== CTHT_0034440, RRM domain-containing protein, Chaetomium thermophilum ==

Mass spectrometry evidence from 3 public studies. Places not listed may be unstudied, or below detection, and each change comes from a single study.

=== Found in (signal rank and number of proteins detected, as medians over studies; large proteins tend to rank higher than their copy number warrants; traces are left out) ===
cultured cells: rank 120 of 5000 (1 study)
mycelium: rank 150 of 3700 (1 study)

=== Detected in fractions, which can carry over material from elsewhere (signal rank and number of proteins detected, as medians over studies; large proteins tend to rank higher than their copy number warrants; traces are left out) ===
cultured cells, high-molecular-weight SEC fractions: rank 190 of 3000 (1 study)